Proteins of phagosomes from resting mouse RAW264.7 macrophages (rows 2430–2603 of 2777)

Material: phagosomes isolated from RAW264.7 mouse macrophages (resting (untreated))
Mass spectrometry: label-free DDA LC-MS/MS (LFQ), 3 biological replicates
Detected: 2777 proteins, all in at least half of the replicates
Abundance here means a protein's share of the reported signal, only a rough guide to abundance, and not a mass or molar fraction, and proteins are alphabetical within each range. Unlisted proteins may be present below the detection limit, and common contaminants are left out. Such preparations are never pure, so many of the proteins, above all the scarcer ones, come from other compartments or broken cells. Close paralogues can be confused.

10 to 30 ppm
Abhd12 (Lysophosphatidylserine lipase ABHD12) [Q99LR1]: annotated in: endoplasmic reticulum and mitochondrion; Acad9 (Complex I assembly factor ACAD9, mitochondrial) [Q8JZN5]: annotated in: mitochondrion; Add1 (Alpha-adducin) [Q9QYC0]: annotated in: cytoplasm and cytoskeleton; Adh5 (Alcohol dehydrogenase class-3) [P28474]: annotated in: cytoplasm; Adpgk (ADP-dependent glucokinase) [Q8VDL4]: annotated in: secreted; Apobec1 (C->U-editing enzyme APOBEC-1) [P51908]: annotated in: cytoplasm and nucleus; Armc10 (Armadillo repeat-containing protein 10) [Q9D0L7]: annotated in: endoplasmic reticulum and mitochondrion; Atp6v0a2 (V-type proton ATPase 116 kDa subunit a 2) [P15920]: annotated in: cell membrane and endosome membrane; Eif2b4 (Translation initiation factor eIF2B subunit delta) [Q61749]: annotated in: cytoplasm and cytosol; Eif3m (Eukaryotic translation initiation factor 3 subunit M) [Q99JX4]: annotated in: cytoplasm; Ephx1 (Epoxide hydrolase 1) [Q9D379]: annotated in: microsome membrane and endoplasmic reticulum; Erap1 (Endoplasmic reticulum aminopeptidase 1) [Q9EQH2]: annotated in: endoplasmic reticulum; Far1 (Fatty acyl-CoA reductase 1) [Q922J9]: annotated in: peroxisome; Fbl/Fbll1 (rRNA 2'-O-methyltransferase fibrillarin) [P35550]: annotated in: nucleus and nucleolus; Gabarap/Gabarapl1 (Gamma-aminobutyric acid receptor-associated protein) [Q9DCD6]: annotated in: cytoplasmic vesicle and autophagosome membrane; Gbp5 (Guanylate-binding protein 5) [Q8CFB4]: annotated in: cytoplasmic vesicle membrane and Golgi; Gtse1 (G2 and S phase-expressed protein 1) [Q8R080]: annotated in: cytoplasm and cytoskeleton; Ilf3 (Interleukin enhancer-binding factor 3) [Q9Z1X4]: annotated in: nucleus and nucleolus; Incenp (Inner centromere protein) [Q9WU62]: annotated in: chromosome and centromere; Irf5 (Interferon regulatory factor 5) [P56477]: annotated in: cytoplasm and nucleus; Kct2 (Keratinocyte-associated transmembrane protein 2) [Q8K201]: annotated in: membrane; Lrp1b (Low-density lipoprotein receptor-related protein 1B) [Q9JI18]: annotated in: membrane; Lrrc8d (Volume-regulated anion channel subunit LRRC8D) [Q8BGR2]: annotated in: cell membrane and endoplasmic reticulum; Man1a2 (Mannosyl-oligosaccharide 1,2-alpha-mannosidase IB) [P39098]: annotated in: Golgi; Mgrn1 (E3 ubiquitin-protein ligase MGRN1) [Q9D074]: annotated in: early endosome and cytoplasm; Mrpl12 (Large ribosomal subunit protein bL12m) [Q9DB15]: annotated in: mitochondrion; Mzt2 (Mitotic-spindle organizing protein 2) [Q9CQ25]: annotated in: cytoplasm and cytoskeleton; Naaa (N-acylethanolamine-hydrolyzing acid amidase) [Q9D7V9]: annotated in: lysosome and membrane.
Ndufs8 (NADH dehydrogenase [ubiquinone] iron-sulfur protein 8, mitochondrial) [Q8K3J1]: annotated in: mitochondrion; Nol11 (Nucleolar protein 11) [Q8BJW5]: annotated in: nucleus and nucleolus; Ogt (UDP-N-acetylglucosamine--peptide N-acetylglucosaminyltransferase 110 kDa subunit) [Q8CGY8]: annotated in: cytoplasm and nucleus; Oit3 (Oncoprotein-induced transcript 3 protein) [Q8R4V5]: annotated in: nucleus; Os9 (Protein OS-9) [Q8K2C7]: annotated in: endoplasmic reticulum; Oser1 (Oxidative stress-responsive serine-rich protein 1) [Q9D722]; Oxa1l (Mitochondrial inner membrane protein OXA1L) [Q8BGA9]: annotated in: mitochondrion; Parp12 (Protein mono-ADP-ribosyltransferase PARP12) [Q8BZ20]: annotated in: nucleus and Golgi; Psma3 (Proteasome subunit alpha type-3) [O70435]: annotated in: cytoplasm and nucleus; Psmd13 (26S proteasome non-ATPase regulatory subunit 13) [Q9WVJ2]; Ptpn12 (Tyrosine-protein phosphatase non-receptor type 12) [P35831]: annotated in: cytoplasm and cell junction; Rab11fip1 (Rab11 family-interacting protein 1) [Q9D620]: annotated in: recycling endosome and cytoplasmic vesicle; Rapgef2 (Rap guanine nucleotide exchange factor 2) [Q8CHG7]: annotated in: cytoplasm and perinuclear region; Scyl2 (SCY1-like protein 2) [Q8CFE4]: annotated in: cytoplasmic vesicle and clathrin-coated vesicle; Sh2b2 (SH2B adapter protein 2) [Q9JID9]: annotated in: cytoplasm and cell membrane; Spag9 (C-Jun-amino-terminal kinase-interacting protein 4) [Q58A65]: annotated in: cytoplasm and perinuclear region; Sptan1 (Spectrin alpha chain, non-erythrocytic 1) [P16546]: annotated in: cytoplasm and cytoskeleton; Stim1 (Stromal interaction molecule 1) [P70302]: annotated in: cell membrane and endoplasmic reticulum; Sting1 (Stimulator of interferon genes protein) [Q3TBT3]: annotated in: endoplasmic reticulum and cytoplasm; Stxbp5 (Syntaxin-binding protein 5) [Q8K400]: annotated in: cytoplasm and cell membrane; Tcerg1 (Transcription elongation regulator 1) [Q8CGF7]: annotated in: nucleus; Tchp (Trichoplein keratin filament-binding protein) [Q3TVW5]: annotated in: cytoplasm and cytoskeleton; Timm22 (Mitochondrial import inner membrane translocase subunit Tim22) [Q9CQ85]: annotated in: mitochondrion; Timm8a1/Timm8a2 (Mitochondrial import inner membrane translocase subunit Tim8 A) [Q9WVA2]: annotated in: mitochondrion; Tmco6 (Transmembrane and coiled-coil domain-containing protein 6) [Q8BQX5]: annotated in: membrane; Ubr4 (E3 ubiquitin-protein ligase UBR4) [A2AN08]: annotated in: cytoplasm and cytoskeleton; Use1 (Vesicle transport protein USE1) [Q9CQ56]: annotated in: endoplasmic reticulum; Znf503 (Zinc finger protein 503) [Q7TMA2]: annotated in: nucleus.

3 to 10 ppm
Actr1b (Beta-centractin) [Q8R5C5]: annotated in: cytoplasm and cytoskeleton; Adamts2 (A disintegrin and metalloproteinase with thrombospondin motifs 2) [Q8C9W3]: annotated in: secreted and extracellular space; Afg2a/Katnal2 (ATPase family gene 2 protein homolog A) [Q3UMC0]: annotated in: cytoplasm and mitochondrion; Afg3l2 (Mitochondrial inner membrane m-AAA protease component AFG3L2) [Q8JZQ2]: annotated in: mitochondrion; Agap3 (Arf-GAP with GTPase, ANK repeat and PH domain-containing protein 3) [Q8VHH5]: annotated in: cytoplasm; Aldh3a2 (Aldehyde dehydrogenase family 3 member A2) [P47740]: annotated in: membrane and microsome membrane; Amfr (E3 ubiquitin-protein ligase AMFR) [Q9R049]: annotated in: endoplasmic reticulum; Apex2 (DNA-(apurinic or apyrimidinic site) endonuclease 2) [Q68G58]: annotated in: nucleus and cytoplasm; Arfgap3 (ADP-ribosylation factor GTPase-activating protein 3) [Q9D8S3]: annotated in: cytoplasm and Golgi; Arglu1 (Arginine and glutamate-rich protein 1) [Q3UL36]: annotated in: nucleus and chromosome.
Arid1b (AT-rich interactive domain-containing protein 1B) [E9Q4N7]: annotated in: nucleus; Arl2 (ADP-ribosylation factor-like protein 2) [Q9D0J4]: annotated in: mitochondrion and cytoplasm; Arsb (Arylsulfatase B) [P50429]: annotated in: lysosome and cell surface; Atg3 (Ubiquitin-like-conjugating enzyme ATG3) [Q9CPX6]: annotated in: cytoplasm; Avpi1 (Arginine vasopressin-induced protein 1) [Q9D7H4]; Bst1 (ADP-ribosyl cyclase/cyclic ADP-ribose hydrolase 2) [Q64277]: annotated in: cell membrane; Camlg (Guided entry of tail-anchored proteins factor CAMLG) [P49070]: annotated in: endoplasmic reticulum; Ccdc174 (Coiled-coil domain-containing protein 174) [Q3U155]: annotated in: nucleus; Cd82 (CD82 antigen) [P40237]: annotated in: cell membrane and cytoplasmic vesicle; Cdv3 (Protein CDV3) [Q4VAA2]: annotated in: cytoplasm.
Cep164 (Centrosomal protein of 164 kDa) [Q5DU05]: annotated in: cytoplasm and cytoskeleton; Cnot11 (CCR4-NOT transcription complex subunit 11) [Q9CWN7]: annotated in: cytoplasm and nucleus; Commd2 (COMM domain-containing protein 2) [Q8BXC6]: annotated in: cytoplasm; Cpt2 (Carnitine O-palmitoyltransferase 2, mitochondrial) [P52825]: annotated in: mitochondrion; Dbt (Lipoamide acyltransferase component of branched-chain alpha-keto acid dehydrogenase complex, mitochondrial) [P53395]: annotated in: mitochondrion; Dcaf7 (DDB1- and CUL4-associated factor 7) [P61963]: annotated in: cytoplasm and nucleus; Ddx24 (ATP-dependent RNA helicase DDX24) [Q9ESV0]: annotated in: cytoplasm and nucleus; Dnajc2 (DnaJ homolog subfamily C member 2) [P54103]: annotated in: nucleus and cytoplasm; Dpp7 (Dipeptidyl peptidase 2) [Q9ET22]: annotated in: lysosome and cytoplasmic vesicle; Dtx3l (E3 ubiquitin-protein ligase DTX3L) [Q3UIR3]: annotated in: cytoplasm and nucleus.
Dync1li2 (Cytoplasmic dynein 1 light intermediate chain 2) [Q6PDL0]: annotated in: cytoplasm and cytoskeleton; Efhd2 (EF-hand domain-containing protein D2) [Q9D8Y0]: annotated in: membrane raft; Eif2d (Eukaryotic translation initiation factor 2D) [Q61211]: annotated in: cytoplasm; Emc3 (ER membrane protein complex subunit 3) [Q99KI3]: annotated in: endoplasmic reticulum; Erg28 (Ergosterol biosynthetic protein 28 homolog) [Q9ERY9]: annotated in: endoplasmic reticulum; Fam111a (Serine protease FAM111A) [Q9D2L9]: annotated in: nucleus and chromosome; Fhod1 (FH1/FH2 domain-containing protein 1) [Q6P9Q4]: annotated in: cytoplasm and cytosol; Flcn (Folliculin) [Q8QZS3]: annotated in: lysosome and cytoplasm; Flii (Protein flightless-1 homolog) [Q9JJ28]: annotated in: nucleus and cytoplasm; Gatb (Glutamyl-tRNA(Gln) amidotransferase subunit B, mitochondrial) [Q99JT1]: annotated in: mitochondrion.
Gdap2 (Ganglioside-induced differentiation-associated protein 2) [Q9DBL2]; Gosr2 (Golgi SNAP receptor complex member 2) [O35166]: annotated in: Golgi and endoplasmic reticulum; Gpalpp1 (GPALPP motifs-containing protein 1) [Q69ZC8]; Gpatch8 (G patch domain-containing protein 8) [A2A6A1]; Gpd1l (Glycerol-3-phosphate dehydrogenase 1-like protein) [Q3ULJ0]: annotated in: cytoplasm; H2-T23 (H-2 class I histocompatibility antigen, D-37 alpha chain) [P06339]: annotated in: membrane; Hebp1 (Heme-binding protein 1) [Q9R257]: annotated in: cytoplasm; Hexim1 (Protein HEXIM1) [Q8R409]: annotated in: nucleus and cytoplasm; Hsd17b10 (3-hydroxyacyl-CoA dehydrogenase type-2) [O08756]: annotated in: mitochondrion; Igf2 (Insulin-like growth factor 2) [P09535]: annotated in: secreted.
Il10rb (Interleukin-10 receptor subunit beta) [Q61190]: annotated in: membrane; Ino80c (INO80 complex subunit C) [Q8BHA0]: annotated in: nucleus; Irag2 (Inositol 1,4,5-triphosphate receptor associated 2) [Q60664]: annotated in: cytoplasm and endoplasmic reticulum; Ktn1 (Kinectin) [Q61595]: annotated in: endoplasmic reticulum; Ldlrap1 (Low density lipoprotein receptor adapter protein 1) [Q8C142]: annotated in: cytoplasm; Llgl1 (Lethal(2) giant larvae protein homolog 1) [Q80Y17]: annotated in: early endosome membrane and Golgi; Lrrc75a (Leucine-rich repeat-containing protein 75A) [Q7TSF4]; Manba (Beta-mannosidase) [Q8K2I4]: annotated in: lysosome; Max (Protein max) [P28574]: annotated in: nucleus and cell projection; Mccc1 (Methylcrotonoyl-CoA carboxylase subunit alpha, mitochondrial) [Q99MR8]: annotated in: mitochondrion.
Mri1 (Methylthioribose-1-phosphate isomerase) [Q9CQT1]: annotated in: cytoplasm and nucleus; Mrpl48 (Large ribosomal subunit protein mL48) [Q8JZS9]: annotated in: mitochondrion; Mrpl54 (Large ribosomal subunit protein mL54) [Q9CPW3]: annotated in: mitochondrion; Mrtfa (Myocardin-related transcription factor A) [Q8K4J6]: annotated in: cytoplasm and nucleus; Mtcl2 (Microtubule cross-linking factor 2) [E1U8D0]: annotated in: secreted and cytoplasm; Mycn (N-myc proto-oncogene protein) [P03966]: annotated in: nucleus; Ncoa2 (Nuclear receptor coactivator 2) [Q61026]: annotated in: nucleus; Nnt (NAD(P) transhydrogenase, mitochondrial) [Q61941]: annotated in: mitochondrion; Nrp1 (Neuropilin-1) [P97333]: annotated in: mitochondrion and cell membrane; Nucb2 (Nucleobindin-2) [P81117]: annotated in: cytoplasm and perikaryon.
Nup58 (Nucleoporin p58/p45) [Q8R332]: annotated in: nucleus and nuclear pore complex; Nvl (Nuclear valosin-containing protein-like) [Q9DBY8]: annotated in: nucleus and nucleolus; Pag1 (Phosphoprotein associated with glycosphingolipid-enriched microdomains 1) [Q3U1F9]: annotated in: cell membrane; Phf11 (PHD finger protein 11) [A6H5X4]: annotated in: nucleus; Pmf1 (Polyamine-modulated factor 1) [Q9CPV5]: annotated in: nucleus and chromosome; Pnpt1 (Polyribonucleotide nucleotidyltransferase 1, mitochondrial) [Q8K1R3]: annotated in: cytoplasm and mitochondrion; Polr1c (DNA-directed RNA polymerases I and III subunit RPAC1) [P52432]: annotated in: nucleus and cytoplasm; Ppfia2 (Liprin-alpha-2) [Q8BSS9]: annotated in: cytoplasm and cell surface; Ppic (Peptidyl-prolyl cis-trans isomerase C) [P30412]: annotated in: cytoplasm; Prr12 (Proline-rich protein 12) [E9PYL2]: annotated in: nucleus and postsynaptic density.
Psma6 (Proteasome subunit alpha type-6) [Q9QUM9]: annotated in: cytoplasm and nucleus; Pycr3 (Pyrroline-5-carboxylate reductase 3) [Q9DCC4]: annotated in: cytoplasm; R3hdm2 (R3H domain-containing protein 2) [Q80TM6]: annotated in: nucleus; Rabep1 (Rab GTPase-binding effector protein 1) [O35551]: annotated in: cytoplasm and early endosome; Rad21 (Double-strand-break repair protein rad21 homolog) [Q61550]: annotated in: nucleus and chromosome; Rassf8 (Ras association domain-containing protein 8) [Q8CJ96]; Retreg1 (Reticulophagy regulator 1) [Q8VE91]: annotated in: Golgi and endoplasmic reticulum; Rhof (Rho-related GTP-binding protein RhoF) [Q8BYP3]: annotated in: cell membrane and cytoplasm; Rrp1 (Ribosomal RNA processing protein 1 homolog A) [P56183]: annotated in: nucleus and nucleolus; Rufy2 (RUN and FYVE domain-containing protein 2) [Q8R4C2]: annotated in: nucleus.
Selenoi (Ethanolaminephosphotransferase 1) [Q80TA1]: annotated in: endoplasmic reticulum; Septin9 (Septin-9) [Q80UG5]: annotated in: cytoplasm and cytoskeleton; Sh3glb1 (Endophilin-B1) [Q9JK48]: annotated in: cytoplasm and Golgi; Slc38a7 (Sodium-coupled neutral amino acid transporter 7) [Q8BWH0]: annotated in: lysosome and cell projection; Slc39a6 (Zinc transporter ZIP6) [Q8C145]: annotated in: cell membrane and cell projection; Slc9a1 (Sodium/hydrogen exchanger 1) [Q61165]: annotated in: cell membrane and basolateral cell membrane; Smarcal1 (SWI/SNF-related matrix-associated actin-dependent regulator of chromatin subfamily A-like protein 1) [Q8BJL0]: annotated in: nucleus; Snx20 (Sorting nexin-20) [Q9D2Y5]: annotated in: early endosome membrane and cell membrane; Sptlc2 (Serine palmitoyltransferase 2) [P97363]: annotated in: endoplasmic reticulum; Srgn (Serglycin) [P13609]: annotated in: cytoplasmic granule and cytolytic granule.
Srrm1 (Serine/arginine repetitive matrix protein 1) [Q52KI8]: annotated in: nucleus; Stx16 (Syntaxin-16) [Q8BVI5]: annotated in: Golgi; Stx2 (Syntaxin-2) [Q00262]: annotated in: membrane; Synj2bp (Synaptojanin-2-binding protein) [Q9D6K5]: annotated in: mitochondrion and cytoplasm; Tasl (TLR adapter interacting with SLC15A4 on the lysosome) [Q9D3J9]: annotated in: lysosome and endosome membrane; Tcf4 (Transcription factor 4) [Q60722]: annotated in: nucleus; Themis2 (Protein THEMIS2) [Q91YX0]: annotated in: nucleus and cytoplasm; Tmem168 (Transmembrane protein 168) [Q91VX9]: annotated in: nucleus; Tmem209 (Transmembrane protein 209) [Q8BRG8]: annotated in: membrane and nucleus; Tut7 (Terminal uridylyltransferase 7) [Q5BLK4]: annotated in: cytoplasm.
Usp9x (Ubiquitin carboxyl-terminal hydrolase 9X) [P70398]: annotated in: cytoplasm and cytosol; Vac14 (Protein VAC14 homolog) [Q80WQ2]: annotated in: endosome membrane and microsome membrane; Vps33a (Vacuolar protein sorting-associated protein 33A) [Q9D2N9]: annotated in: cytoplasmic vesicle and late endosome membrane; Washc3 (WASH complex subunit 3) [Q9CR27]: annotated in: early endosome; Wdr37 (WD repeat-containing protein 37) [Q8CBE3]: annotated in: cytoplasm and nucleus; Whr1 (Winged helix repair factor 1) [Q9JHN8]: annotated in: nucleus; Xylb (Xylulose kinase) [Q3TNA1]; Ythdf3 (YTH domain-containing family protein 3) [Q8BYK6]: annotated in: cytoplasm and cytosol.